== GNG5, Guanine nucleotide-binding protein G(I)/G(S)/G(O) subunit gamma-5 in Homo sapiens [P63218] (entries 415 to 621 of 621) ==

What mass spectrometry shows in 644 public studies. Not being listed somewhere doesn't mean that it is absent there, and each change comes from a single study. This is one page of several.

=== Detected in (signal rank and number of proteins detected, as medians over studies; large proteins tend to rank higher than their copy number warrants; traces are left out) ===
TT cells; rank 5000 of 8100 (1 study)
A549-hACE2 cells (Homo sapiens with Severe acute respiratory syndrome coronavirus 2); rank 4600 of 6700 (1 study)
RC-K8 cells; rank 5000 of 7800 (1 study)
medulloblastoma; rank 5200 of 8200 (1 study)
medulloblastoma tumor; rank 5200 of 8300 (1 study)
urothelial cells; rank 5000 of 7500 (1 study)
iPSC-derived retinal pigment epithelium; rank 5000 of 7600 (1 study)
HFFF-TERT fibroblasts (Homo sapiens with human cytomegalovirus); rank 5000 of 7300 (1 study)
NALM-6 cells; rank 5400 of 8100 (1 study)
KBM-7 cells; rank 5300 of 7500 (1 study)
ARPE-19 cells; rank 5500 of 8300 (1 study)
Merkel cell carcinoma xenograft tumor (Homo sapiens with Mus musculus); rank 6600 of 11000 (1 study)

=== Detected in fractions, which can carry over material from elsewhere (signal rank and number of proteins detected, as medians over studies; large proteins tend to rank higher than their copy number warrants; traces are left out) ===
SH-SY5Y cells, plasma membrane; rank 9 of 4600 (1 study)
K562 cells, mitochondria insoluble fraction; rank 33 of 2700 (1 study)
IMR-5 cells, plasma membrane; rank 45 of 4500 (1 study)
induced pluripotent stem cells, mitochondria-enriched membranes; rank 50 of 3300 (1 study)
NLF cells, plasma membrane; rank 65 of 4300 (1 study)
C91/PL cells, virions (Homo sapiens with Human T-lymphotropic virus 1); rank 55 of 2100 (1 study)
NGP cells, plasma membrane; rank 130 of 5500 (1 study)
NBL-S cells, plasma membrane; rank 120 of 4800 (1 study)
neuroblastoma xenograft, plasma membrane; rank 160 of 4300 (1 study)
HL-60 cells, nucleus; rank 110 of 1900 (1 study)
LAPC-4 cells, extracellular vesicles; rank 200 of 5600 (1 study)
Kelly cells, plasma membrane; rank 160 of 3400 (1 study)
H1299 cells, extracellular vesicles; rank 75 of 640 (1 study)
red blood cells, membranes; rank 110 of 1100 (1 study)
endometrial tumor, extracellular vesicles; rank 100 of 900 (1 study)
lung, extracellular vesicles; rank 140 of 1800 (1 study)
ascites, extracellular vesicles; rank 190 of 2900 (1 study)
MCF10A cells, extracellular vesicles; rank 160 of 2100 (1 study)
PLB-985 cells, extracellular vesicles (Homo sapiens with Aspergillus fumigatus); rank 140 of 1500 (1 study)
PLB-985 cells, extracellular vesicles; rank 140 of 1500 (1 study)
SK-N-BE(2)-C cells, plasma membrane; rank 290 of 4900 (1 study)
HCT116 cells, membranes; rank 260 of 3800 (1 study)
HCT116 cells, extracellular vesicles; rank 110 of 630 (1 study)
amniotic fluid, extracellular vesicles; rank 300 of 3400 (3 studies, 140 to 1400)
ARPE-19 cells, extracellular vesicles; rank 220 of 1700 (1 study)
saliva, extracellular vesicles; rank 180 of 1100 (1 study)
MCF7 cells, membrane and organelle fraction; rank 250 of 1800 (1 study)
glioma cells, extracellular vesicles; rank 190 of 980 (1 study)
K562 cells, mitochondria soluble fraction; rank 320 of 2200 (1 study)
brain microvascular endothelial cells, extracellular vesicles; rank 270 of 1500 (1 study)
MCF-7 cells, extracellular vesicles; rank 330 of 2100 (1 study)
THP-1 macrophages, lipid droplets; rank 290 of 1600 (1 study)
DOK cells, migrasomes; rank 390 of 2300 (1 study)
urine, extracellular vesicles; rank 290 of 1200 (2 studies, 180 to 410)
regulatory T cells, extracellular vesicles; rank 240 of 840 (1 study)
IMR-90 cells, soluble fraction; rank 730 of 7100 (1 study)
NCCIT cells, membranes; rank 510 of 3400 (1 study)
HAP1 cells, nucleus; rank 440 of 2400 (1 study)
iPSC-derived astrocytes, extracellular vesicles (Homo sapiens with JC polyomavirus); rank 550 of 3600 (1 study)
HEK293 cells, mitochondria; rank 480 of 2800 (3 studies, 120 to 780)
brain microvascular endothelial cells, extracellular vesicles (Homo sapiens with Escherichia coli); rank 330 of 1200 (1 study)
iPSC-derived astrocytes, extracellular vesicles; rank 580 of 3600 (1 study)
Jurkat cells, extracellular vesicles; rank 630 of 4100 (2 studies, 390 to 870)
cerebral cortex, microvessels; rank 780 of 6100 (1 study)
platelets, secretome; rank 460 of 1900 (1 study)
ARPE-19 cells, early endosomes; rank 540 of 2600 (1 study)
ARPE-19 cells, late endosomes; rank 570 of 2400 (1 study)
HEK293T cells, mitochondria; rank 640 of 2800 (1 study)
HEK293T cells, extracellular vesicles; rank 580 of 2100 (2 studies, 560 to 600)
myeloma plasma cells, cell surface; rank 580 of 2000 (1 study)
HCT116 cells, mitochondria; rank 680 of 2700 (1 study)
white matter, extracellular vesicles; rank 770 of 3500 (1 study)
Expi293F cells, extracellular vesicles; rank 700 of 2900 (1 study)
apoptotic bodies, extracellular vesicles; rank 650 of 2200 (1 study)
A549 cells, late endosomes (Homo sapiens with Influenza A virus); rank 1200 of 7200 (1 study)
HEK293T cells, lysosomes; rank 710 of 2600 (1 study)
MIA PaCa-2 cells, membranes; rank 670 of 2300 (1 study)
MDA-MB-231 cells, cytosol; rank 920 of 4200 (1 study)
HEK293 cells, nucleoplasm; rank 940 of 3400 (1 study)
MDA-MB-231 cells, nucleus; rank 1200 of 4600 (1 study)
liver, microsomes; rank 1100 of 3800 (1 study)
retina, RIPA buffer extract; rank 1200 of 4600 (1 study)
glioblastoma cells, mitochondria-associated membranes; rank 2000 of 7500 (1 study)

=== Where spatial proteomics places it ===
plasma membrane; U2OS cells, Flp-In 293 cells, MRC-5 cells, fibroblasts, HEK293 cells, A549 cells

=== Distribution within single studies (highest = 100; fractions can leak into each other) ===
bone cancer cell lines 100, liver cancer cell lines 93, stomach cancer cell lines 80, central nervous system cancer cell lines 78, down to thyroid cancer cells 25
HBMEC/ciB cells plasma membrane 100, HBMEC/ciB cells crude membranes 51, hCMEC/D3 cells plasma membrane 36, hCMEC/D3 cells crude membranes 21
embryoid bodies 100, induced pluripotent stem cells 90, foreskin fibroblasts 43
HT-29 cells 100, induced pluripotent stem cells 68, RKO cells 27
embryonic stem cells 100, embryoid bodies 81, foreskin fibroblasts 56
SKM-1 cells 100, MM1 cells 91, ME-1 cells 84, THP-1 cells 80, down to KG-1a cells 10
RPMI-7951 cells 100, SK-MEL-3 cells 79, SH-4 cells 58, A375 cells 37, down to SK-MEL-1 cells 1
COG-LL-402h cells 100, ALL-PO cells 87, COG-LL-319h cells 80, SEM cells 79, down to COG-LL-394h cells 23
Jurkat cells 100, HEK293T cells 78, SK-N-AS cells 48, CAL-33 cells 26
vertebra 100, skull 54, pelvis 42
Huh7 cells 100, PLC/PRF/5 cells 97, HepG2 cells 87, HuH-6 cells 77, down to SNU-387 cells 4
Huh7 cells 100, PLC/PRF/5 cells 96, HepG2 cells 86, Huh-6 cells 77, down to SNU-387 cells 4
NCI-H1975 cells culture medium 100, NCI-H1437 cells culture medium 44, NCI-H23 cells culture medium 28
reticulocytes 100, red blood cells 64, bone marrow reticulocytes 9
MOLM-16 cells 100, NOMO-1 cells 62, K562 cells 39

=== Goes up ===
22Rv1 prostate cancer cells vs benign RWPE-1 cells, both in MEM [human 22Rv1 prostate cancer cells vs human RWPE-1 benign prostate epithelial cells]: 1.6× (n=3)
ITM2B knockdown vs control [migrasomes purified from human 786-O renal carcinoma cells]: 1.5× (n=3)
NS1 G184R vs NS1 G184 virus (dsRNA-binding mutant, F103/M106 background) [human A549 cells]: 1.6× (n=6)
3D culture vs 2D adherent culture, control shGFP cells [human A673 Ewing sarcoma cells]: 1.5× (n=3)
Crohn's disease affected area vs control [ascending colon biopsies from pediatric patients]: 1.6× (n=32)
ulcerative colitis affected area vs control [ascending colon biopsies from pediatric patients]: 1.7× (n=30)
EBV infection (2 days) vs uninfected [primary B cells isolated from human peripheral blood and cultured]: 1.5× (n=3)
EBV infection (4 days) vs uninfected [primary B cells isolated from human peripheral blood and cultured]: 3.3× (n=3)
EBV infection (7 days) vs uninfected [primary B cells isolated from human peripheral blood and cultured]: 3.1× (n=3)
EBV infection (14 days) vs uninfected [primary B cells isolated from human peripheral blood and cultured]: 3× (n=3)
EBV infection (28 days) vs uninfected [primary B cells isolated from human peripheral blood and cultured]: 2.9× (n=3)
FBL knockdown vs scrambled control, 96 h [cultured human cells]: 2.4× (n=3)
toxic epidermal necrolysis vs healthy skin [pan-cytokeratin-positive keratinocytes laser-microdissected from FFPE skin biopsies of people]: 1.8× (n=5)
neoplastic parenchyma vs histologically healthy acinar parenchyma [microdissected parenchymal regions of pancreas from pancreatic ductal adenocarcinoma patients]: 9.3× (n=9)
gefitinib-resistant HCC827/GR vs parental HCC827 [human HCC827 lung adenocarcinoma cells]: 2.4× (n=3)
AOX expression in COX6B1 knockout vs COX6B1 knockout [human HEK293 cells]: 2.6× (n=3)
CerS6-Flag transfection vs empty vector [human HEK293T cells]: 2.1× (n=4)
cysteine-free medium vs complete medium (24 h) [human HEK293T cells]: 2.2× (n=4)
MLN4924 vs DMSO in complete medium [human HEK293T cells]: 3× (n=4)
MG132 vs DMSO in cysteine-free medium [human HEK293T cells]: 1.7× (n=4)
MLN4924 vs DMSO in cysteine-free medium [human HEK293T cells]: 3.8× (n=4)
miR-940 overexpression vs control pre-miR transfection [human HT-1080 fibrosarcoma cells]: 1.6× (n=4)
Ngn2-induced neurons (18 days) vs hiPSCs [human hiPSC-derived Ngn2-induced neurons vs human hiPSCs]: 29× (n=2)
day 2 vs day 0 of neuronal differentiation [H9 human embryonic stem cells differentiating into induced neurons by NGN2 induction]: 1.5× (n=2)
day 4 vs day 0 of neuronal differentiation [H9 human embryonic stem cells differentiating into induced neurons by NGN2 induction]: 1.5× (n=2)
day 6 vs day 0 of neuronal differentiation [H9 human embryonic stem cells differentiating into induced neurons by NGN2 induction]: 1.4× (n=2)
iPSC 201B7 vs parental dermal fibroblasts [human induced pluripotent stem cells 201B7 vs human dermal fibroblasts HDF1388 in culture]: 5.4× (n=3)
day 5 vs day 0 of doxycycline-induced NGN3 differentiation [human NGN3-inducible iPSC-derived neurons (NGN3m line) differentiated in culture]: 1.8× (n=3)
day 4 of differentiation vs day 0 iPSCs [human Ff-I01 iPSCs differentiated into hepatocyte-like cells in 2D culture]: 2.3× (n=2)
day 7 of differentiation vs day 0 iPSCs [human Ff-I01 iPSCs differentiated into hepatocyte-like cells in 2D culture]: 4.3× (n=3)
day 9 of differentiation vs day 0 iPSCs [human Ff-I01 iPSCs differentiated into hepatocyte-like cells in 2D culture]: 3.7× (n=3)
day 11 of differentiation vs day 0 iPSCs [human Ff-I01 iPSCs differentiated into hepatocyte-like cells in 2D culture]: 3.2× (n=3); this study has 3 more such comparisons
chronic BRAF-inhibitor resistant vs parental, both DMSO-treated [human K029A melanoma cells]: 1.4× (n=3)
differentiation day 3 (72 h) vs proliferating myoblasts (day -1) [immortalized human KM155C25 skeletal muscle satellite cells]: 1.6× (n=3)
differentiation day 4 (96 h) vs proliferating myoblasts (day -1) [immortalized human KM155C25 skeletal muscle satellite cells]: 1.6× (n=3)
radioresistant vs parental (radiosensitive) [human MDA-MB-231 triple-negative breast cancer cells]: 4.8× (n=3)
formalin-fixed paraffin-embedded vs fresh frozen preservation [WHO grade I meningioma tumour tissue from patients]: 3.3× (n=8)
MMP15 siRNA vs control siRNA [conditioned medium of human MIA PaCa-2 cells]: 1.5× (n=3)
100 nM crenolanib vs DMSO control [extracellular vesicles secreted by human MOLM-14 acute myeloid leukemia cells]: 1.4× (n=3)
10 nM crenolanib plus 50 nM HPI-1 vs DMSO control [extracellular vesicles secreted by human MOLM-14 acute myeloid leukemia cells]: 1.4× (n=3)
ALKAL2 (24 h) vs untreated [human NB1 neuroblastoma cells]: 1.7× (n=2)
RMC-7977 (168 h) vs DMSO [human PANC-1 pancreatic cancer cells]: 1.7× (n=3)
5 uM brequinar (24 h) vs DMSO [human PaTu-8988T pancreatic cancer cells]: 1.6× (n=3)
STAU1 knockdown vs control [human RD embryonal rhabdomyosarcoma cells]: 2.5× (n=3)
day 8 vs day 0 of neuronal induction, 2D culture [human ReNcell neural stem cells differentiated into neurons]: 2.7× (n=2)
day 18 vs day 0 of neuronal induction, 2D culture [human ReNcell neural stem cells differentiated into neurons]: 4.2× (n=2)
day 8 vs day 0 of neuronal induction, 3D culture [human ReNcell neural stem cells differentiated into neurons]: 1.5× (n=2)
FLCN knockout vs FLCN wild-type [human RPTEC/TERT1 renal proximal tubular epithelial cells]: quantified only in FLCN knockout (n=3)
10 µM TBBPA vs DMSO (8 days) [in vitro differentiated human SGBS adipocytes]: 1.8× (n=4)
10 µM TBBPS vs DMSO (8 days) [in vitro differentiated human SGBS adipocytes]: 1.9× (n=4)
10 µM TCBPS vs DMSO (8 days) [in vitro differentiated human SGBS adipocytes]: 2.2× (n=4)
3D culture vs 2D culture [human SK-HEP-1 hepatocellular carcinoma cells]: 1.6× (n=4)
CDS2 knockout vs control sgRNA [human SK-MEL-2 melanoma cells]: 4.8× (n=4)
500 nM decitabine vs untreated [human SKOV3-IP1 ovarian cancer cells]: 2.1× (n=3)
DON plus prostratin vs untreated [human U937 promonocytic cells]: 1.3× (n=3)

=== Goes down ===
Entamoeba histolytica infection vs uninfected [3D intestinal tissue model of human colon]: quantified only in uninfected (n=3)
shRPL3 with RPL3L expression vs parental RPL3-expressing cells, both with doxycycline for 8 days [human AC16 cardiomyocyte cell line cells]: 1.6× (n=3)
adipogenic differentiation (14 days) vs undifferentiated [human bone marrow-derived mesenchymal stromal cells expanded in culture]: 2.6× (n=5)
bone marrow (immature) reticulocytes vs circulating reticulocytes [human bone marrow reticulocytes vs human circulating reticulocytes isolated from peripheral blood]: 8.7× (n=4)
SARS-CoV-2 infection (24 h) vs mock [human Calu-3 cells]: 1.3× (n=3)
1% O2 vs 20% O2 for 7 days [primary human coronary artery endothelial cells cultured for 7 days]: 1.7× (n=5)
YME1L siRNA vs control siRNA, in wild type [mitochondria isolated from human HEK293 cells]: 1.5× (n=3)
BI03058451 (1 µM, 24 h) vs DMSO [human HEK293 cells]: 1.6× (n=3)
cycloheximide (100 µg/ml, 24 h) vs DMSO [human HEK293 cells]: 1.6× (n=3)
CC-885 (1 µM, 24 h) vs DMSO [human HEK293 cells]: 1.4× (n=3)
ATP5PD knockout vs wild type [human HEK293T cells]: 2.7× (n=3)
day 11 vs day 7 of culture [human hematopoietic stem cells cultured ex vivo]: 3.2× (n=4)
PRMT6 knockout vs none, both in JMJD5 knockout cells [human HepG2 cells]: 1.8× (n=3)
day 8 vs day 0 of neuronal differentiation [H9 human embryonic stem cells differentiating into induced neurons by NGN2 induction]: 1.3× (n=2)
day 10 vs day 0 of neuronal differentiation [H9 human embryonic stem cells differentiating into induced neurons by NGN2 induction]: 1.4× (n=2)
day 7 of neuronal induction vs undifferentiated iPSCs [human iPSC-derived cells carrying doxycycline-inducible NGN2, cultured feeder-free]: 1.9× (n=3)
day 14 of neuronal induction vs undifferentiated iPSCs [human iPSC-derived cells carrying doxycycline-inducible NGN2, cultured feeder-free]: 2.3× (n=3)
day 60 vs day 5 of maturation, wild type [human iPSC-derived cardiomyocytes]: 3.6× (n=3)
day 60 vs day 5 of maturation, cTnC D65A mutant [human iPSC-derived cardiomyocytes]: 9.6× (n=3)
basal-out suspension culture vs Matrigel culture, both in differentiation medium for 6 days [human jejunal enteroids derived from adult stem cells]: 1.8× (n=4)
apical-out suspension culture vs Matrigel culture, both in differentiation medium for 6 days [human jejunal enteroids derived from adult stem cells]: 6.7× (n=4)
RNF19B activation vs non-targeting control, both after CTL019 CAR-T cells [human JeKo-1 mantle cell lymphoma cells with CRISPR activation]: 1.6× (n=3)
CTL019 CAR-T cells (3 days) vs no CAR-T cells, non-targeting control [human JeKo-1 mantle cell lymphoma cells with CRISPR activation]: 1.8× (n=3)
lung tumor vs normal tumor-adjacent tissue [lung tissue of non-small cell lung cancer patients]: 1.5× (n=25)
CL1-5 cell line vs CL1-0 cell line [membrane proteins from human lung adenocarcinoma cell lines]: 1.8× (n=3)
palbociclib (7 days) vs DMSO, serum-free medium for the last 24 h [human MDA-MB-231 breast cancer cells]: 1.9× (n=3)
ALKAL2 with lorlatinib vs ALKAL2 alone, 24 h [human NB1 neuroblastoma cells]: 2.3× (n=2)
day 59 duct-like organoids vs day 13 pancreatic progenitors [pancreatic cells differentiated in vitro from human embryonic stem cell line HUES8]: 1.8× (n=3)
5 uM brequinar (7 days) vs DMSO [human PaTu-8902 pancreatic cancer cells]: 1.5× (n=3)
12 h after enzymatic dissociation vs undissociated monolayer [human induced pluripotent stem cell-derived retinal pigment epithelium monolayers]: 1.6× (n=3)
differentiated vs undifferentiated, wild type [human SH-SY5Y neuroblastoma cells]: 2.9× (n=3)
retinoic acid in 3% FBS for 6 days vs undifferentiated [human SH-SY5Y neuroblastoma cells]: 3.1× (n=3)
retinoic acid then retinoic acid plus TPA in 3% FBS for 6 days vs undifferentiated [human SH-SY5Y neuroblastoma cells]: 1.6× (n=3)
day 90 vs day 60 [intact dorsal forebrain-enriched telencephalic organoids grown from human H9 embryonic stem cells]: 1.5× (n=3)
olaparib vs DMSO, both ARH3 knockout with 90 min H2O2 [chromatin fraction of human U2OS ARH3 knockout cells]: 1.9× (n=4)
TBXT-inhibiting DARPin D4 vs control DARPin E3_5, both with non-targeting sgRNA [human UM-Chor1 chordoma cells expressing Cas9]: 1.6× (n=3)
TBXT-inhibiting DARPin D4 vs control DARPin E3_5, both with IGFBP3 knockout [human UM-Chor1 chordoma cells expressing Cas9]: 1.9× (n=3)

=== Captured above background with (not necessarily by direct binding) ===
C15TeOPP probe vs FPP control [streptavidin pull-downs of OSTAC-biotinylated proteins from human AML-3 leukemia cells]: 6.2× (n=3)
lysosomal APEX2 (LAMP1) vs cytosolic APEX2 (NES) [streptavidin pull-downs of APEX2-biotinylated proteins from human HEK293T cells]: 2.6× (n=3)

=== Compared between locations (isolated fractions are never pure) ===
late vs early endosomes, infected without amphotericin B [Homo sapiens A549 cells]: 2.9× higher (n=3)
membrane/organelle fraction vs cytosol, resting cells [Homo sapiens CD4+ T cells]: 1.9× higher (n=3)
fibroblasts vs iPSCs [Homo sapiens]: 2× lower (n=3)
foreskin fibroblasts vs H9 embryonic stem cells [Homo sapiens]: 1.3× lower (n=3)
foreskin fibroblasts vs HS980 embryonic stem cells [Homo sapiens]: 1.7× lower (n=3)
plasma membrane vs crude membrane in HBMEC/ciB cells [Homo sapiens HBMEC/ciB cells]: 1.8× higher (n=3)
HBMEC/ciB vs hCMEC/D3 plasma membrane [Homo sapiens plasma membrane]: 2.8× higher (n=3)
HepG2 cells vs PH5CH hepatocytes [Homo sapiens]: 14× higher (n=3)
HLE cells vs PH5CH hepatocytes [Homo sapiens]: 5.8× higher (n=3)
HT-29 cells vs iPSCs [Homo sapiens]: 1.5× higher (n=3)
100,000 g pellet vs 10,000 g pellet [extracellular vesicles from conditioned medium of human Jurkat cells]: 2.3× higher (n=3)
hSYN1::dTomato+ neurons vs SOX2::EGFP+ progenitors at day 40 [Homo sapiens]: 5.9× lower (n=3)
hSYN1::dTomato+ neurons vs SOX2::EGFP+ progenitors at day 60 [Homo sapiens]: 3.5× lower (n=3)
hSYN1::dTomato+ neurons vs SOX2::EGFP+ progenitors at day 90 [Homo sapiens]: 3.3× lower (n=3)
hSYN1::dTomato+ neurons vs SOX2::EGFP+ progenitors at day 120 [Homo sapiens]: 3× lower (n=3)
RKO cells vs iPSCs [Homo sapiens]: 2.4× lower (n=3)
skull vs vertebra [Homo sapiens]: 1.7× lower (n=15)
fibroblast-like synoviocytes vs mesenchymal stromal cells [Homo sapiens]: 3.5× lower (n=5)
white matter vs cortex in control brain [laser-microdissected formalin-fixed post-mortem human brain tissue]: 3.6× higher (n=3)

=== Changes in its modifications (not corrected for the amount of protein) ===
K12 ubiquitination (diGly remnant on lysine) (P63218): CCNF knockout vs wild type [human SH-SY5Y cells]: 1.7× higher (n=4)
K36 ubiquitination (GlyGly-lysine) (P63218): TRAF7 knockdown vs GFP shRNA control [human meningeal cells derived from primary cells, cultured in vitro]: 2.7× higher (n=3)
S6 phosphorylation (P63218): vvDD-IL2 vaccinia virus infection vs mock [human PANC-1 pancreatic carcinoma cells]: 1.6× higher (n=4)